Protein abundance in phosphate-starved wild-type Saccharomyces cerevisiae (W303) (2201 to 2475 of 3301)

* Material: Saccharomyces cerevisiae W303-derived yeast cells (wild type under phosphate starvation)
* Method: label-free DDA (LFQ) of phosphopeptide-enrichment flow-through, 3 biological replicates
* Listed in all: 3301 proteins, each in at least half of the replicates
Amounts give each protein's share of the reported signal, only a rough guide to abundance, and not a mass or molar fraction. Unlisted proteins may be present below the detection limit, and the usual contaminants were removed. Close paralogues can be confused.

rank	gene	protein_id	protein_name	abundance (ppm)	seen_in
2201	RSM19	P53733	Small ribosomal subunit protein uS19m	26	3/3
2202	MCY1	P53206	Putative mitochondrial cysteine synthase	26	3/3
2203	DBP1	P24784	ATP-dependent RNA helicase DBP1	26	3/3
2204	RGC1	Q06108	Regulator of the glycerol channel 1	26	3/3
2205	PIR3	Q03180	Cell wall mannoprotein PIR3	26	3/3
2206	KEL3	Q08979	Kelch repeat-containing protein 3	26	3/3
2207	MRPS5	P33759	Small ribosomal subunit protein uS5m	25	3/3
2208	SNQ2	P32568	Protein SNQ2	25	3/3
2209	TAF6	P53040	SAGA complex/transcription factor TFIID complex subunit TAF6	25	3/3
2210	HAL5	P38970	Serine/threonine-protein kinase HAL5	25	3/3
2211	DBP10	Q12389	ATP-dependent RNA helicase DBP10	25	3/3
2212	MIC26	P50087	MICOS subunit MIC26	25	3/3
2213	IPI3	P53877	Pre-rRNA-processing protein IPI3	25	3/3
2214	IMG1	P25626	Large ribosomal subunit protein bL19m	25	3/3
2215	VPS17	P32913	Vacuolar protein sorting-associated protein 17	25	3/3
2216	ROK1	P45818	ATP-dependent RNA helicase ROK1	25	3/3
2217	EFG1	Q3E705	rRNA-processing protein EFG1	25	3/3
2218	NSG1	P38837	Protein NSG1	25	3/3
2219	RSR1	P13856	Ras-related protein RSR1	25	3/3
2220	SMC1	P32908	Structural maintenance of chromosomes protein 1	25	3/3
2221	HSE1	P38753	Class E vacuolar protein-sorting machinery protein HSE1	25	3/3
2222	MNN10	P50108	Probable alpha-1,6-mannosyltransferase MNN10	25	3/3
2223	GTB1	Q04924	Glucosidase 2 subunit beta	25	3/3
2224	NOP4	P37838	Nucleolar protein 4	25	3/3
2225	MAG1	P22134	DNA-3-methyladenine glycosylase	25	3/3
2226	RIM2	P38127	Mitochondrial pyrimidine nucleotide transporter RIM2	25	3/3
2227	SRX1	P36077	Sulfiredoxin	25	3/3
2228	SPS19	P32573	Peroxisomal 2,4-dienoyl-CoA reductase SPS19 [(3E)-enoyl-CoA-producing]	25	3/3
2229	PBA1	Q05778	Proteasome chaperone 1	25	3/3
2230	CDC34	P14682	Ubiquitin-conjugating enzyme E2-34 kDa	25	3/3
2231	NIF3	P53081	NGG1-interacting factor 3	25	3/3
2232	COQ4	O13525	Ubiquinone biosynthesis protein COQ4, mitochondrial	25	3/3
2233	MCM2	P29469	DNA replication licensing factor MCM2	25	3/3
2234	SAF1	P38352	SCF-associated factor 1	25	3/3
2235	CBP4	P37267	Assembly factor CBP4	25	3/3
2236	GRX7	P38068	Monothiol glutaredoxin-7	25	3/3
2237	CLP1	Q08685	mRNA cleavage and polyadenylation factor CLP1	25	3/3
2238	DIP2	Q12220	U3 small nucleolar RNA-associated protein 12	25	3/3
2239	ERG29	P40207	Ergosterol biosynthesis protein 29	25	3/3
2240	YDR461C-A	Q2V2P7	Uncharacterized protein YDR461C-A	25	3/3
2241	FOL3	Q12676	Dihydrofolate synthetase	25	3/3
2242	MRPL6	P32904	Large ribosomal subunit protein uL6m	25	3/3
2243	AAH1	P53909	Adenine deaminase	25	3/3
2244	MTR3	P48240	Exosome complex component MTR3	25	3/3
2245	AFG3	P39925	Mitochondrial inner membrane m-AAA protease component YTA10	25	3/3
2246	RSN1	Q03516	Uncharacterized protein RSN1	25	3/3
2247	COQ9	Q05779	Ubiquinone biosynthesis protein COQ9, mitochondrial	25	3/3
2248	ADH2	P00331	Alcohol dehydrogenase 2	25	3/3
2249	SIS2	P36024	Phosphopantothenoylcysteine decarboxylase subunit SIS2	25	3/3
2250	OXR1	Q08952	Oxidation resistance protein 1	25	3/3
2251	UTP4	Q06679	U3 small nucleolar RNA-associated protein 4	25	3/3
2252	SDH7	Q04401	Succinate dehydrogenase assembly factor 3, mitochondrial	24	3/3
2253	GUP1	P53154	Membrane-bound O-acyltransferase GUP1	24	3/3
2254	KTI12	P34253	Protein KTI12	24	3/3
2255	ALE1	Q08548	Lysophospholipid acyltransferase	24	3/3
2256	WTM2	Q12206	Transcriptional modulator WTM2	24	3/3
2257	YER010C	P40011	4-hydroxy-4-methyl-2-oxoglutarate aldolase	24	3/3
2258	RIX7	Q07844	Ribosome biogenesis ATPase RIX7	24	3/3
2259	MRN1	Q08925	RNA-binding protein MRN1	24	3/3
2260	RSC58	Q07979	Chromatin structure-remodeling complex protein RSC58	24	3/3
2261	SED4	P25365	Putative guanine nucleotide-exchange factor SED4	24	3/3
2262	MCM7	P38132	DNA replication licensing factor MCM7	24	3/3
2263	MCT1	Q12283	Malonyl CoA-acyl carrier protein transacylase, mitochondrial	24	3/3
2264	PSR2	Q07949	Probable phosphatase PSR2	24	2/3
2265	SIP5	P40210	Protein SIP5	24	3/3
2266	CST6	P40535	ATF/CREB activator 2	24	3/3
2267	CRG1	P38892	Probable S-adenosylmethionine-dependent methyltransferase CRG1	24	3/3
2268	USO1	P25386	Intracellular protein transport protein USO1	24	3/3
2269	RPC11	Q04307	DNA-directed RNA polymerase III subunit RPC10	24	2/3
2270	TRS31	Q03337	Trafficking protein particle complex subunit 31	24	3/3
2271	NGR1	P32831	Negative growth regulatory protein NGR1	24	3/3
2272	BOL1	Q3E793	BolA-like protein 1	24	3/3
2273	SPC110	P32380	Spindle pole body component 110	24	3/3
2274	VHS2	P40463	Protein VHS2	24	3/3
2275	SUA7	P29055	Transcription initiation factor IIB	24	3/3
2276	CHA1	P25379	Catabolic L-serine/threonine dehydratase	24	3/3
2277	RRP3	P38712	ATP-dependent rRNA helicase RRP3	24	3/3
2278	NSA1	P53136	Ribosome biogenesis protein NSA1	24	3/3
2279	GIR2	Q03768	Protein GIR2	24	3/3
2280	NTA1	P40354	Protein N-terminal amidase	24	3/3
2281	MCM5	P29496	Minichromosome maintenance protein 5	24	3/3
2282	INP54	Q08227	Phosphatidylinositol 4,5-bisphosphate 5-phosphatase INP54	24	3/3
2283	MNS1	P32906	Endoplasmic reticulum mannosyl-oligosaccharide 1,2-alpha-mannosidase	24	3/3
2284	KEX1	P09620	Pheromone-processing carboxypeptidase KEX1	24	3/3
2285	MRPS28	P21771	Small ribosomal subunit protein uS15m	24	3/3
2286	MHF2	Q3E829	Inner kinetochore subunit MHF2	24	3/3
2287	SHO1	P40073	High osmolarity signaling protein SHO1	24	3/3
2288	SNX3	Q08826	Sorting nexin-3	24	3/3
2289	ELF1	P36053	Transcription elongation factor 1	24	3/3
2290	VTA1	Q06263	Vacuolar protein sorting-associated protein VTA1	24	3/3
2291	STU2	P46675	Protein STU2	23	3/3
2292	ABZ1	P37254	Aminodeoxychorismate synthase	23	3/3
2293	HDA2	Q06629	HDA1 complex subunit 2	23	3/3
2294	PAN3	P36102	PAN2-PAN3 deadenylation complex subunit PAN3	23	3/3
2295	CTK3	P46963	CTD kinase subunit gamma	23	3/3
2296	GIS1	Q03833	Transcriptional activator/repressor GIS1	23	3/3
2297	UME1	Q03010	Transcriptional regulatory protein UME1	23	3/3
2298	SPB1	P25582	27S pre-rRNA (guanosine(2922)-2'-O)-methyltransferase	23	3/3
2299	CDC24	P11433	Cell division control protein 24	23	3/3
2300	APL2	P36000	AP-1 complex subunit beta-1	23	3/3
2301	MRPS35	P53292	Small ribosomal subunit protein mS45	23	3/3
2302	RPC34	P32910	DNA-directed RNA polymerase III subunit RPC6	23	3/3
2303	TIM21	P53220	Mitochondrial import inner membrane translocase subunit TIM21	23	3/3
2304	POP8	P38208	Ribonucleases P/MRP protein subunit POP8	23	3/3
2305	CAB3	P36076	Coenzyme A biosynthesis protein 3	23	3/3
2306	COQ11	Q05892	MIOREX complex component 2	23	3/3
2307	ROD1	Q02805	Protein ROD1	23	3/3
2308	TLG1	Q03322	t-SNARE affecting a late Golgi compartment protein 1	23	3/3
2309	LOC1	P43586	60S ribosomal subunit assembly/export protein LOC1	23	3/3
2310	HSH155	P49955	U2 snRNP component HSH155	23	3/3
2311	MRPL13	Q02204	Large ribosomal subunit protein mL50	23	3/3
2312	MRP21	P38175	Small ribosomal subunit protein bS21m	23	3/3
2313	RSC3	Q06639	Chromatin structure-remodeling complex protein RSC3	23	3/3
2314	BIO2	P32451	Biotin synthase, mitochondrial	23	3/3
2315	EMP46	Q12396	Protein EMP46	23	3/3
2316	YMR130W	Q04223	Uncharacterized protein YMR130W	23	3/3
2317	THI6	P41835	Thiamine biosynthetic bifunctional enzyme	23	3/3
2318	PER33	Q12144	Pore and endoplasmic reticulum protein of 33 kDa	23	3/3
2319	IES3	Q12345	Ino eighty subunit 3	23	3/3
2320	MCX1	P38323	ATP-dependent clpX-like chaperone, mitochondrial	23	3/3
2321	YBP2	P53169	YAP1-binding protein 2	23	3/3
2322	UTP6	Q02354	U3 small nucleolar RNA-associated protein 6	23	3/3
2323	ATG13	Q06628	Autophagy-related protein 13	23	3/3
2324	PRP21	P32524	Pre-mRNA-splicing factor PRP21	23	2/3
2325	LTV1	P34078	Protein LTV1	23	3/3
2326	YGR017W	P53210	Uncharacterized protein YGR017W	23	3/3
2327	COX20	Q04935	Cytochrome c oxidase assembly protein COX20, mitochondrial	23	3/3
2328	RIA1	P53893	Ribosome assembly protein 1	23	3/3
2329	APS1	P35181	AP-1 complex subunit sigma-1	23	3/3
2330	HEM1	P09950	5-aminolevulinate synthase, mitochondrial	22	2/3
2331	SWI6	P09959	Regulatory protein SWI6	22	3/3
2332	ATG26	Q06321	Sterol 3-beta-glucosyltransferase	22	3/3
2333	ATP12	P22135	Protein ATP12, mitochondrial	22	3/3
2334	CBK1	P53894	Serine/threonine-protein kinase CBK1	22	3/3
2335	POM34	Q12445	Nucleoporin POM34	22	3/3
2336	NUP82	P40368	Nucleoporin NUP82	22	3/3
2337	MCM1	P11746	Pheromone receptor transcription factor	22	3/3
2338	ARH1	P48360	Probable NADPH:adrenodoxin oxidoreductase, mitochondrial	22	3/3
2339	MPE1	P35728	Protein MPE1	22	3/3
2340	RSM25	P40496	Small ribosomal subunit protein mS23	22	3/3
2341	MDM20	Q12387	N-terminal acetyltransferase B complex subunit MDM20	22	3/3
2342	MRS6	P32864	Rab proteins geranylgeranyltransferase component A	22	3/3
2343	ARP8	Q12386	Actin-like protein ARP8	22	3/3
2344	DOA4	P32571	Ubiquitin carboxyl-terminal hydrolase 4	22	3/3
2345	MRPL15	P36523	Large ribosomal subunit protein mL57	22	3/3
2346	SPC1	P46965	Signal peptidase complex subunit 1	22	2/3
2347	MTR2	P34232	mRNA transport regulator MTR2	22	3/3
2348	INP51	P40559	Phosphatidylinositol 4,5-bisphosphate 5-phosphatase INP51	22	2/3
2349	ERJ5	P43613	ER-localized J domain-containing protein 5	22	3/3
2350	HCA4	P20448	ATP-dependent RNA helicase HCA4	22	3/3
2351	HIS6	P40545	1-(5-phosphoribosyl)-5-[(5-phosphoribosylamino)methylideneamino] imidazole-4-carboxamide isomerase	22	3/3
2352	MPD1	Q12404	Protein disulfide-isomerase MPD1	22	3/3
2353	YGR122W	P53272	Uncharacterized protein YGR122W	22	3/3
2354	YLR126C	Q12288	Putative glutamine amidotransferase YLR126C	22	3/3
2355	YPT32	P51996	GTP-binding protein YPT32/YPT11	22	3/3
2356	GTR2	P53290	GTP-binding protein GTR2	22	3/3
2357	MSH6	Q03834	DNA mismatch repair protein MSH6	22	3/3
2358	TBF1	Q02457	Protein TBF1	22	3/3
2359	FCF2	Q12035	rRNA-processing protein FCF2	22	3/3
2360	SEC9	P40357	Protein transport protein SEC9	22	3/3
2361	YVC1	Q12324	Calcium channel YVC1	22	3/3
2362	SDO1	Q07953	Ribosome maturation protein SDO1	22	3/3
2363	VPS53	P47061	Vacuolar protein sorting-associated protein 53	22	3/3
2364	RIO2	P40160	Serine/threonine-protein kinase RIO2	22	3/3
2365	RPN14	P53196	26S proteasome regulatory subunit RPN14	22	3/3
2366	LCL2	Q08045	Long chronological lifespan protein 2	22	3/3
2367	YVH1	Q02256	Tyrosine-protein phosphatase YVH1	22	3/3
2368	ANP1	P32629	Mannan polymerase II complex ANP1 subunit	22	3/3
2369	EAF3	Q12432	Chromatin modification-related protein EAF3	22	3/3
2370	ATG21	Q02887	Autophagy-related protein 21	22	3/3
2371	NAM9	P27929	Small ribosomal subunit protein uS4m	22	3/3
2372	APJ1	P53940	J domain-containing protein APJ1	22	3/3
2373	ABZ2	Q03266	Aminodeoxychorismate lyase	22	3/3
2374	MSP1	P28737	Outer mitochondrial transmembrane helix translocase	22	3/3
2375	RPC31	P17890	DNA-directed RNA polymerase III subunit RPC7	22	3/3
2376	ISU1	Q03020	Iron sulfur cluster assembly protein 1, mitochondrial	22	3/3
2377	NAT3	Q06504	N-terminal acetyltransferase B complex catalytic subunit NAT3	21	2/3
2378	ENP1	P38333	Essential nuclear protein 1	21	3/3
2379	BIK1	P11709	Nuclear fusion protein BIK1	21	3/3
2380	RAT1	Q02792	5'-3' exoribonuclease 2	21	3/3
2381	SSQ1	Q05931	Iron-sulfur cluster biogenesis chaperone, mitochondrial	21	3/3
2382	MSO1	P53604	Protein MSO1	21	3/3
2383	SHE3	P38272	SWI5-dependent HO expression protein 3	21	3/3
2384	DEP1	P31385	Transcriptional regulatory protein DEP1	21	3/3
2385	YGL041W-A	P0C5N3	Uncharacterized protein YGL041W-A, mitochondrial	21	3/3
2386	ISW2	Q08773	ISWI chromatin-remodeling complex ATPase ISW2	21	3/3
2387	TAF12	Q03761	SAGA complex/transcription factor TFIID complex subunit TAF12	21	3/3
2388	YGL159W	P53110	Uncharacterized protein YGL159W	21	3/3
2389	ADA2	Q02336	SAGA complex subunit ADA2	21	3/3
2390	YBL055C	P34220	Deoxyribonuclease Tat-D	21	3/3
2391	PUT1	P09368	Proline dehydrogenase, mitochondrial	21	3/3
2392	SMB1	P40018	Small nuclear ribonucleoprotein-associated protein B	21	3/3
2393	CNS1	P33313	Hsp70/Hsp90 co-chaperone CNS1	21	3/3
2394	KEI1	Q06346	Inositol phosphorylceramide synthase regulatory subunit KEI1	21	3/3
2395	CHD1	P32657	Chromo domain-containing protein 1	21	3/3
2396	DBF2	P22204	Cell cycle protein kinase DBF2	21	3/3
2397	PBR1	P53878	Uncharacterized oxidoreductase YNL181W	21	3/3
2398	GDH3	P39708	NADP-specific glutamate dehydrogenase 2	21	3/3
2399	SPC19	Q03954	DASH complex subunit SPC19	21	3/3
2400	HLJ1	P48353	Protein HLJ1	21	3/3
2401	PIB1	Q06651	E3 ubiquitin-protein ligase PIB1	21	3/3
2402	YLR001C	Q07895	FAS1 domain-containing protein YLR001C	21	3/3
2403	BNI5	P53890	Bud neck protein 5	21	3/3
2404	FDH1/YPL276W/FDH2	Q08911	Formate dehydrogenase 1	21	3/3
2405	TOM71	P38825	Protein TOM71	21	3/3
2406	SIN4	P32259	Mediator of RNA polymerase II transcription subunit 16	21	3/3
2407	STE11	P23561	Serine/threonine-protein kinase STE11	21	3/3
2408	SAM50	P53969	Sorting assembly machinery 50 kDa subunit	21	3/3
2409	PHA2	P32452	Probable prephenate dehydratase	21	3/3
2410	OYE3	P41816	NADPH dehydrogenase 3	21	3/3
2411	SKY1	Q03656	Serine/threonine-protein kinase SKY1	21	3/3
2412	VPS24	P36095	Vacuolar protein-sorting-associated protein 24	21	3/3
2413	SET3	P36124	SET domain-containing protein 3	21	3/3
2414	COX17	Q12287	Cytochrome c oxidase copper chaperone	21	2/3
2415	LST8	P41318	Target of rapamycin complex subunit LST8	21	3/3
2416	RQC1	Q05468	Ribosome quality control complex subunit 1	21	3/3
2417	GPC1	P48236	Glycerophosphocholine acyltransferase 1	21	3/3
2418	PDC5	P16467	Pyruvate decarboxylase isozyme 2	21	3/3
2419	DMA2	P53924	E3 ubiquitin-protein ligase DMA2	21	3/3
2420	PIH1	P38768	Protein interacting with Hsp90 1	21	3/3
2421	APM4	Q99186	AP-2 complex subunit mu	21	3/3
2422	CDC36	P06100	General negative regulator of transcription subunit 2	21	2/3
2423	RUB1	Q03919	NEDD8-like protein RUB1	21	3/3
2424	EMC4	P53073	ER membrane protein complex subunit 4	21	3/3
2425	SDS3	P40505	Transcriptional regulatory protein SDS3	21	3/3
2426	HDA1	P53973	Histone deacetylase HDA1	21	3/3
2427	FAL1	Q12099	ATP-dependent RNA helicase FAL1	21	3/3
2428	YMR124W	P39523	Uncharacterized protein YMR124W	21	3/3
2429	RNA14	P25298	mRNA 3'-end-processing protein RNA14	21	3/3
2430	ODC1	Q03028	Mitochondrial 2-oxodicarboxylate carrier 1	21	3/3
2431	SAS10	Q12136	Something about silencing protein 10	21	3/3
2432	STR2	P47164	Cystathionine gamma-synthase	21	3/3
2433	APS3	P47064	AP-3 complex subunit sigma	20	3/3
2434	YAP1802	P53309	Clathrin coat assembly protein AP180B	20	3/3
2435	CCA1	P21269	CCA tRNA nucleotidyltransferase, mitochondrial	20	3/3
2436	HXT1	P32465	Low-affinity glucose transporter HXT1	20	3/3
2437	YLR271W	Q06152	Uncharacterized protein YLR271W	20	3/3
2438	LCB5	Q06147	Sphingoid long chain base kinase 5	20	3/3
2439	MST1	P07236	Threonine--tRNA ligase, mitochondrial	20	3/3
2440	ESC1	Q03661	Silent chromatin protein ESC1	20	3/3
2441	GLG2	P47011	Glycogenin-2	20	3/3
2442	MIX23	P38162	Mitochondrial intermembrane space cysteine motif-containing protein MIX23	20	2/3
2443	JIP5	Q06214	WD repeat-containing protein JIP5	20	3/3
2444	RXT3	Q07458	Transcriptional regulatory protein RXT3	20	3/3
2445	MRPL11	P36521	Large ribosomal subunit protein uL10m	20	3/3
2446	URB1	P34241	Nucleolar pre-ribosomal-associated protein 1	20	3/3
2447	DPH1	P40487	2-(3-amino-3-carboxypropyl)histidine synthase subunit 1	20	3/3
2448	RSM23	Q01163	Small ribosomal subunit protein mS29	20	3/3
2449	TAE1	P38340	Alpha N-terminal protein methyltransferase 1	20	3/3
2450	APL6	P46682	AP-3 complex subunit beta	20	3/3
2451	APM1	Q00776	AP-1 complex subunit mu-1-I	20	3/3
2452	PRP4	P20053	U4/U6 small nuclear ribonucleoprotein PRP4	20	3/3
2453	TNA1	P53322	High-affinity nicotinic acid transporter	20	3/3
2454	DUO1	P53168	DASH complex subunit DUO1	20	3/3
2455	BET3	P36149	Trafficking protein particle complex subunit BET3	20	3/3
2456	POL31	P46957	DNA polymerase delta small subunit	20	3/3
2457	MRPL4	P36517	Large ribosomal subunit protein uL29m	20	3/3
2458	DNF1	P32660	Phospholipid-transporting ATPase DNF1	20	3/3
2459	DGA1	Q08650	Diacylglycerol O-acyltransferase 1	20	3/3
2460	OXA1	P39952	Mitochondrial inner membrane protein OXA1	20	3/3
2461	MRPL44	P19956	Large ribosomal subunit protein mL53	20	2/3
2462	MRX3	P38172	MIOREX complex component 3	20	3/3
2463	MAD2	P40958	Mitotic spindle checkpoint component MAD2	20	3/3
2464	LNP1	P38878	Endoplasmic reticulum junction formation protein lunapark	20	3/3
2465	AIM10	P39965	Probable proline--tRNA ligase, mitochondrial	20	3/3
2466	LOS1	P33418	Exportin-T	20	3/3
2467	EXG2	P52911	Glucan 1,3-beta-glucosidase 2	20	3/3
2468	CTF4	Q01454	DNA polymerase alpha-binding protein	20	3/3
2469	EXO84	P38261	Exocyst complex component EXO84	20	3/3
2470	YHR045W	P38775	Putative uncharacterized protein YHR045W	20	3/3
2471	BET4	Q00618	Geranylgeranyl transferase type-2 subunit alpha	20	3/3
2472	IMP4	P53941	U3 small nucleolar ribonucleoprotein protein IMP4	20	3/3
2473	MSW1	P04803	Tryptophan--tRNA ligase, mitochondrial	20	3/3
2474	NDC1	P32500	Nucleoporin NDC1	20	3/3
2475	YHR202W	P38887	Uncharacterized protein YHR202W	20	3/3